# Tubulin alpha-1A chain (TUBA1A), Homo sapiens (entries 1 to 284 of 569)

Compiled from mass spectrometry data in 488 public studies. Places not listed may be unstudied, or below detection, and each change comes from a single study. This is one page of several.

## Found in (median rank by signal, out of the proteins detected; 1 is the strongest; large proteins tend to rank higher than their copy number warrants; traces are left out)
HMC3 cells [no. 2 of 8200 (1 study)]
T-ALL cells [no. 2 of 7500 (1 study)]
pluripotent stem cell-derived neurons [no. 2 of 4100 (1 study)]
medulloblastoma tumor [no. 3 of 8300 (1 study)]
medulloblastoma [no. 3 of 8200 (1 study)]
iPSC-derived cortical neurons [no. 2 of 5500 (2 studies, 1 to 4)]
olfactory bulb [no. 2 of 2700 (1 study)]
iPSC-derived dopaminergic neurons [no. 4 of 8800 (1 study)]
entorhinal cortex [no. 3 of 4800 (1 study)]
iPSC-derived cardiomyocyte differentiation culture [no. 3 of 4400 (1 study)]
CHLA-266 cells [no. 3 of 2700 (1 study)]
air-liquid interface bronchial epithelial cultures (Homo sapiens with Rhinovirus C) [no. 3 of 1900 (1 study)]
cholangiocytes [no. 6 of 7500 (1 study)]
differentiated neural progenitor cells [no. 6 of 5900 (1 study)]
iPSC-derived neurons [no. 6 of 6800 (4 studies, 1 to 40)]
ReN-derived astrocytes [no. 4 of 2300 (1 study)]
cerebellum [no. 5 of 3300 (3 studies, 1 to 220)]
neural progenitor cells [no. 6 of 4400 (2 studies, 1 to 11)]
Purkinje cells [no. 6 of 3400 (1 study)]
white matter [no. 4 of 1400 (5 studies, 2 to 50)]
Mast97 cells [no. 10 of 8700 (1 study)]
hippocampus [no. 7 of 4200 (3 studies, 5 to 3500)]
retina [no. 5 of 2100 (1 study)]
brain microvascular endothelial cells [no. 8 of 4100 (2 studies, 3 to 12)]
BJ fibroblasts [no. 6 of 2500 (1 study)]
brainstem organoids [no. 7 of 3000 (1 study)]
iPSC-derived cardiomyocytes [no. 11 of 6100 (6 studies, 2 to 940)]
DKFZ-BT66 cells [no. 11 of 5700 (1 study)]
Ewing sarcoma xenograft tumors (Homo sapiens with Mus musculus) [no. 12 of 5600 (1 study)]
OSU-CLL cells [no. 5 of 840 (1 study)]
diffuse intrinsic pontine glioma cells [no. 9 of 2600 (1 study)]
fibroblasts (Homo sapiens with Murine respirovirus) [no. 16 of 7300 (1 study)]
leukemic stem/progenitor cells [no. 17 of 7800 (1 study)]
IMR-32 cells [no. 11 of 3200 (1 study)]
DKFZ-BT40 cells [no. 15 of 5600 (1 study)]
induced neurons [no. 17 of 6700 (2 studies, 7 to 27)]
NALM-6 cells [no. 19 of 8100 (1 study)]
MAST109 cells [no. 21 of 8700 (1 study)]
mobilized peripheral blood CD34+ cells [no. 22 of 8300 (1 study)]
HFFF-TERT fibroblasts (Homo sapiens with human cytomegalovirus) [no. 20 of 5800 (1 study)]
low-grade serous ovarian carcinoma cell lines [no. 20 of 5500 (1 study)]
trigeminal ganglion [no. 13 of 2300 (1 study)]
RPE-1 cells [no. 12 of 1800 (2 studies, 10 to 13)]
vertebra [no. 21 of 5700 (1 study)]
fibroblasts (Homo sapiens with human cytomegalovirus) [no. 23 of 6600 (1 study)]
Burkitt lymphoma tumor [no. 20 of 4900 (1 study)]
KCNR cells [no. 27 of 8700 (1 study)]
C-33 A cells [no. 11 of 1400 (1 study)]
cortical organoids [no. 21 of 4900 (4 studies, 13 to 62)]
BT-549 cells [no. 20 of 4100 (2 studies, 14 to 25)]
SiHa cells [no. 12 of 1400 (1 study)]
small airway [no. 17 of 2600 (1 study)]
bile duct [no. 23 of 4600 (1 study)]
fibroblasts [no. 28 of 6800 (3 studies, 15 to 420)]
HFFF-TERT fibroblasts [no. 26 of 5700 (1 study)]
KM12L4a cells [no. 26 of 5600 (1 study)]
colon organoids [no. 30 of 7500 (1 study)]
prefrontal cortex [no. 25 of 5100 (2 studies, 6 to 44)]
transplanted colon organoids [no. 25 of 4700 (1 study)]
endothelial cells [no. 12 of 1000 (1 study)]
HFFF-TERT fibroblasts (Homo sapiens with Vaccinia virus) [no. 29 of 5800 (1 study)]
high-grade glioma [no. 27 of 4600 (1 study)]
pancreatic neuroendocrine neoplasm [no. 35 of 7000 (1 study)]
embryonic stem cells [no. 34 of 6200 (2 studies, 31 to 36)]
colon goblet cells [no. 35 of 6800 (1 study)]
GSC456 glioblastoma stem cells [no. 36 of 7000 (1 study)]
honeycomb cyst airway [no. 27 of 3500 (1 study)]
MCF7-TR cells [no. 26 of 3100 (1 study)]
kidney [no. 20 of 1800 (4 studies, 17 to 1300)]
umbilical vein endothelial cells [no. 37 of 5600 (2 studies, 8 to 66)]
proximal tubular epithelial cells [no. 40 of 6400 (1 study)]
brain parenchyma [no. 12 of 570 (1 study)]
substantia nigra [no. 40 of 4800 (3 studies, 1 to 1600)]
luminal progenitor cells [no. 45 of 5800 (1 study)]
BE(2)-C cells [no. 44 of 5400 (2 studies, 4 to 83)]
T2 cells [no. 41 of 4700 (1 study)]
olfactory mucosa [no. 38 of 3300 (1 study)]
MDA-MB-231 cells [no. 55 of 5800 (12 studies, middle half 32 to 520)]
SH-SY5Y cells [no. 57 of 5700 (9 studies, middle half 11 to 300)]
lung fibroblasts on scaffold [no. 15 of 390 (1 study)]
3D bone model [no. 46 of 3300 (1 study)]
brain capillary [no. 16 of 390 (1 study)]
placental villi (Homo sapiens with Zika virus) [no. 47 of 3200 (1 study)]
placental villi [no. 48 of 3200 (1 study)]
B cells [no. 42 of 2400 (2 studies, 32 to 53)]
THP-1 macrophages (Homo sapiens with Vaccinia virus) [no. 76 of 7200 (1 study)]
infrarenal aorta [no. 44 of 2300 (1 study)]
exocrine pancreas parenchyma [no. 47 of 2500 (1 study)]
exocrine pancreas [no. 86 of 6700 (1 study)]
urinary bladder [no. 71 of 4600 (1 study)]
vertebral bone [no. 20 of 360 (1 study)]
induced pluripotent stem cells [no. 96 of 7800 (7 studies, 12 to 6500)]
epithelium overlying fibroblastic foci [no. 55 of 2500 (1 study)]
frontal cortex [no. 56 of 2400 (2 studies, 18 to 94)]
cardiac fibroblasts [no. 72 of 3900 (1 study)]
HSC-6 cells [no. 67 of 3200 (1 study)]
ARPE-19 cells [no. 99 of 6600 (2 studies, 13 to 180)]
cerebral arteries [no. 26 of 430 (1 study)]
mammary gland [no. 39 of 950 (1 study)]
fibroblastic foci [no. 66 of 2700 (1 study)]
pelvis bone marrow [no. 99 of 5500 (1 study)]
pelvis [no. 100 of 5400 (1 study)]
lymph node [no. 61 of 2000 (1 study)]
SEM cells [no. 120 of 8100 (1 study)]
vertebra bone marrow [no. 100 of 5400 (1 study)]
uterosacral ligament [no. 41 of 870 (1 study)]
iPSC-derived macrophages [no. 96 of 4500 (2 studies, 19 to 170)]
kidney organoids [no. 88 of 3500 (1 study)]
mitral valve [no. 66 of 1900 (2 studies, 63 to 68)]
CD8+ T cells [no. 50 of 1100 (2 studies, 30 to 71)]
nasal mucosa [no. 99 of 4000 (1 study)]
CD4+ T cells [no. 110 of 4900 (2 studies, 2 to 220)]
KBM-7 cells [no. 140 of 7500 (1 study)]
LM2 cells [no. 140 of 7400 (1 study)]
alveoli [no. 63 of 1400 (1 study)]
HCA2 fibroblasts [no. 77 of 2000 (1 study)]
kidney cortex [no. 55 of 960 (1 study)]
Hs 578T cells [no. 140 of 5600 (2 studies, 29 to 250)]
SNU-475 cells [no. 62 of 1000 (1 study)]
thyroid [no. 86 of 1900 (1 study)]
cortical plate [no. 120 of 2600 (1 study)]
myotubes [no. 160 of 4800 (1 study)]
iris [no. 120 of 2800 (1 study)]
left ventricle myocardium [no. 130 of 2700 (2 studies, 100 to 160)]
pancreatic stroma [no. 110 of 2000 (1 study)]
OECM-1 cells [no. 220 of 6700 (1 study)]
meninges [no. 140 of 2800 (2 studies, 65 to 220)]
thrombus [no. 130 of 2300 (1 study)]
breast tumor [no. 180 of 4400 (4 studies, 11 to 1600)]
right ventricle myocardium [no. 140 of 2600 (1 study)]
mural thrombus [no. 120 of 1700 (1 study)]
right atrial appendage [no. 180 of 3900 (1 study)]
craniopharyngioma [no. 220 of 5300 (1 study)]
melanoma [no. 240 of 6100 (2 studies, 34 to 450)]
SCC-25 cells [no. 190 of 3300 (1 study)]
NBL-S cells [no. 210 of 3900 (1 study)]
fibroblasts (Homo sapiens with Human betaherpesvirus 5) [no. 280 of 6900 (1 study)]
tumor pericytes [no. 260 of 5600 (1 study)]
bronchoalveolar lavage fluid [no. 110 of 910 (3 studies, 59 to 220)]
BT-20 cells [no. 320 of 8100 (1 study)]
synovial fibroblasts [no. 180 of 2200 (1 study)]
MV4-11 cells [no. 290 of 6000 (3 studies, 29 to 3200)]
THP-1 macrophages [no. 270 of 4800 (4 studies, 74 to 960)]
iPSC-derived podocytes [no. 240 of 3400 (1 study)]
A375R cells [no. 310 of 5600 (1 study)]
tumor-associated macrophages [no. 280 of 4700 (2 studies, 14 to 560)]
SK-N-BE(2) cells [no. 320 of 5600 (1 study)]
NCH82 cells [no. 220 of 2600 (1 study)]
NLF cells [no. 260 of 3600 (1 study)]
SK-N-BE(2) cells (Homo sapiens with Human alphaherpesvirus 3) [no. 340 of 5600 (1 study)]
dorsolateral prefrontal cortex [no. 250 of 2800 (1 study)]
intracranial artery [no. 100 of 420 (1 study)]
MEL202 R625G-DEG cells [no. 450 of 7900 (1 study)]
blastocyst [no. 410 of 5800 (1 study)]
AML cells [no. 410 of 5800 (2 studies, 360 to 460)]
myoblasts [no. 320 of 3400 (1 study)]
perirhinal cortex [no. 380 of 4900 (1 study)]
HEK293 Flp-In cells [no. 500 of 8400 (1 study)]
H9 embryonic stem cells [no. 380 of 4600 (1 study)]
MCF7 cells [no. 380 of 4600 (15 studies, middle half 69 to 1400)]
skull bone marrow [no. 370 of 4300 (1 study)]
kidney tubular epithelial cells [no. 560 of 9200 (1 study)]
ventricular zone [no. 300 of 2600 (1 study)]
A673 cells [no. 470 of 6300 (1 study)]
epidermal keratinocytes [no. 340 of 3400 (2 studies, 82 to 610)]
prostate [no. 300 of 2500 (3 studies, 60 to 1100)]
follicular fluid [no. 150 of 590 (2 studies, 120 to 180)]
blood neutrophils [no. 390 of 4000 (4 studies, 78 to 2100)]
EGI-1 cells [no. 470 of 5800 (1 study)]
A549 cells (Homo sapiens with Human adenovirus C serotype 5) [no. 460 of 5600 (1 study)]
pancreatic duct-like organoids [no. 400 of 4200 (1 study)]
RD cells [no. 480 of 5100 (1 study)]
sural nerve [no. 210 of 920 (1 study)]
Ewing sarcoma cells [no. 600 of 7300 (1 study)]
2-cell embryo [no. 540 of 6100 (1 study)]
THP-1 cells [no. 560 of 6000 (6 studies, 19 to 2200)]
ovarian tumor [no. 620 of 7300 (1 study)]
coronary artery smooth muscle cells [no. 440 of 3600 (2 studies, 390 to 480)]
Kasumi-1 cells [no. 530 of 5000 (2 studies, 26 to 1000)]
brainstem [no. 480 of 4000 (1 study)]
sputum [no. 170 of 490 (2 studies, 160 to 180)]
myocardium [no. 620 of 6000 (1 study)]
naive pluripotent stem cells [no. 520 of 4300 (1 study)]
microglia [no. 690 of 7200 (1 study)]
skin organoid epidermis [no. 700 of 7100 (1 study)]
skin [no. 490 of 3400 (5 studies, 93 to 1300)]
myoblasts (Homo sapiens with Zika virus) [no. 480 of 3300 (1 study)]
UPMM2 cells [no. 480 of 3000 (1 study)]
hTERT-BJ-5ta fibroblasts [no. 420 of 2300 (1 study)]
left ventricle [no. 670 of 5600 (2 studies, 22 to 1300)]
platelets [no. 470 of 2600 (2 studies, 430 to 500)]
amniotic fluid [no. 390 of 1800 (1 study)]
carotid artery [no. 180 of 370 (1 study)]
Tig120 fibroblasts [no. 550 of 3500 (1 study)]
sperm [no. 670 of 5000 (3 studies, 200 to 1200)]
hepatic progenitor cells [no. 570 of 3400 (1 study)]
synovial fluid [no. 220 of 490 (1 study)]
bronchoalveolar lavage fluid (Homo sapiens with Severe acute respiratory syndrome coronavirus 2) [no. 270 of 720 (1 study)]
WI-38 cells [no. 500 of 2500 (1 study)]
RH36 cells [no. 660 of 4300 (1 study)]
urine [no. 490 of 2300 (2 studies, 120 to 860)]
colorectal tumor [no. 740 of 5100 (2 studies, 670 to 810)]
dermal microvascular endothelial cells [no. 850 of 6500 (1 study)]
U2OS cells [no. 690 of 4300 (14 studies, middle half 280 to 1300)]
Ramos cells [no. 720 of 4300 (2 studies, 600 to 840)]
hair shaft [no. 230 of 440 (1 study)]
HBEC3-KT cells [no. 750 of 4600 (1 study)]
1321N1 cells [no. 1200 of 11000 (1 study)]
mammary xenograft tumor (Homo sapiens with Mus musculus) [no. 1000 of 8100 (1 study)]
neuroblastoma cells [no. 330 of 800 (1 study)]
MRC-5 cells (Homo sapiens with Simian adenovirus Y25 with Severe acute respiratory syndrome coronavirus 2) [no. 900 of 5900 (1 study)]
RKO cells [no. 960 of 6600 (4 studies, 570 to 2100)]
92-1 cells [no. 650 of 2900 (1 study)]
HSMM-C3 cells [no. 770 of 4100 (1 study)]
BeWo b30 cells [no. 780 of 4000 (1 study)]
MRC-5 cells [no. 950 of 5900 (1 study)]
SGBS preadipocytes [no. 630 of 2600 (1 study)]
D283 Med cells [no. 1200 of 9600 (1 study)]
cerebral cortex [no. 860 of 4700 (2 studies, 2 to 1700)]
AC16 cells [no. 1000 of 6500 (2 studies, 7 to 2000)]
iPSC-derived cardiac cells [no. 1000 of 6800 (1 study)]
SW480 cells [no. 1000 of 6500 (3 studies, 610 to 2200)]
cultured cancer cells [no. 1200 of 8300 (1 study)]
N/TERT keratinocytes [no. 880 of 4700 (1 study)]
UPMM3 cells [no. 760 of 3200 (1 study)]
KG-1 cells [no. 1000 of 6000 (1 study)]
SW620 cells [no. 980 of 4700 (2 studies, 860 to 1100)]
cultured breast cell line [no. 1200 of 6900 (1 study)]
intrahepatic cholangiocarcinoma cell lines [no. 740 of 2700 (1 study)]
glioblastoma stem cells [no. 840 of 3400 (1 study)]
MM1 cells [no. 1200 of 5900 (3 studies, 7 to 1700)]
germinal vesicle oocytes [no. 1200 of 6000 (1 study)]
skin tumor [no. 1300 of 6500 (1 study)]
memory T cells [no. 1200 of 5500 (1 study)]
aqueous humor [no. 430 of 740 (2 studies, 390 to 470)]
left atrium [no. 1100 of 5300 (1 study)]
type 1 skeletal muscle fibers [no. 690 of 1900 (1 study)]
skull [no. 1000 of 4200 (2 studies, 26 to 2000)]
stem cell-derived cardiomyocyte aggregates [no. 1000 of 4000 (1 study)]
UM-UC-3 cells [no. 900 of 3100 (1 study)]
OCI-AML5 cells [no. 1200 of 5900 (1 study)]
UPMD2 cells [no. 920 of 3200 (1 study)]
vitreous humor [no. 410 of 640 (1 study)]
macrophages [no. 1000 of 3900 (1 study)]
hepatocyte-like cells [no. 950 of 3300 (1 study)]
iPS cells [no. 960 of 3300 (4 studies, 910 to 1000)]
lung tumor [no. 1100 of 4100 (2 studies)]
naive B cells [no. 970 of 3300 (2 studies, 75 to 1900)]
GAMG cells [no. 1400 of 7000 (2 studies, 1300 to 1600)]
MM6 cells [no. 1300 of 5900 (1 study)]
monocytes [no. 930 of 3000 (3 studies, 42 to 1100)]
blood serum [no. 630 of 1300 (1 study)]
peripheral blood leukemia cells [no. 1300 of 5600 (2 studies)]
lung [no. 1000 of 3400 (3 studies, 350 to 5000)]
jejunal mucosa [no. 1400 of 6400 (1 study)]
ML-2 cells [no. 1300 of 5800 (1 study)]
naive T cells [no. 1300 of 5400 (1 study)]
OCI-AML2 cells [no. 1400 of 6100 (1 study)]
MOLM-13 cells [no. 1400 of 5800 (1 study)]
jejunal enteroids [no. 1500 of 6700 (1 study)]
NB4 cells [no. 1400 of 6000 (1 study)]
iPSC-derived neural cells [no. 1700 of 8300 (1 study)]
Caco-2 cells [no. 1500 of 5900 (2 studies, 830 to 2100)]
dermal interstitial fluid [no. 580 of 900 (1 study)]
RS4;11 cells [no. 1500 of 5800 (1 study)]
PC-3 cells [no. 1400 of 5200 (7 studies, 6 to 2700)]
HCT116 cells [no. 1600 of 6700 (11 studies, middle half 72 to 4200)]
Caco-2 cells (Homo sapiens with Severe acute respiratory syndrome coronavirus 2) [no. 1500 of 5900 (2 studies, 860 to 2200)]
HMy2.C1R cells [no. 1800 of 7700 (1 study)]
Mono-Mac-6 cells [no. 1600 of 6000 (1 study)]
peripheral blood AML blasts [no. 1500 of 5500 (1 study)]
iPSC-derived microglia [no. 1400 of 4800 (2 studies, 680 to 2100)]
meningioma [no. 810 of 1600 (2 studies, 730 to 900)]
EOL-1 cells [no. 1600 of 5900 (1 study)]
prostate tumor xenograft [no. 790 of 1500 (1 study)]
OCI-AML3 cells [no. 1600 of 6000 (1 study)]
type 2 skeletal muscle fibers [no. 920 of 1900 (1 study)]
glomerulus [no. 790 of 1400 (2 studies, 490 to 1100)]
oral squamous cell carcinoma [no. 1500 of 4600 (1 study)]
iPSC-derived retinal pigment epithelium [no. 1900 of 7600 (1 study)]
PLB-985 cells [no. 1700 of 5900 (1 study)]
C-28/I2 cells [no. 1400 of 3800 (1 study)]
UT-7 cells [no. 1800 of 5900 (1 study)]
SKM-1 cells [no. 1800 of 6000 (1 study)]